polA DNA polymerase I, Clostridioides difficile

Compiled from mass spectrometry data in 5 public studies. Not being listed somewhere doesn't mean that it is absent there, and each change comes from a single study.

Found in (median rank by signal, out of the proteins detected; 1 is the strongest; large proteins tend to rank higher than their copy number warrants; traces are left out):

spores | #54 of 1100 (1 study)
cultured cells (Clostridioides difficile with Agathobacter rectalis) | #450 of 1700 (1 study)
cultured cells | #560 of 1600 (3 studies, 400 to 640)

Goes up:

spores of Clostridioides difficile 630 vs vegetative cells of Clostridioides difficile 630 grown in culture | spores vs vegetative cells | 2.4× (n=3)